## Sorbin and SH3 domain-containing protein 2 (EGK_16293) in Macaca mulatta

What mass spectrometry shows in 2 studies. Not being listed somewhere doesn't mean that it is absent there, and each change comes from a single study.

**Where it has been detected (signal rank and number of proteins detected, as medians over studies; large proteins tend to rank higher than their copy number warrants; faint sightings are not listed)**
femoral vein: #210 of 3300 (1 study)
ileocecum: #970 of 5300 (1 study)
cecum: #1100 of 6500 (1 study)
pancreas: #1700 of 5300 (1 study)
supramarginal gyrus: #1900 of 6200 (1 study)
lung: #2900 of 6200 (1 study)

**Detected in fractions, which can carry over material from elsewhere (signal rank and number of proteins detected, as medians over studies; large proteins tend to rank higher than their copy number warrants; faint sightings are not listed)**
prefrontal cortex, heat-stable fraction: #330 of 1200 (1 study)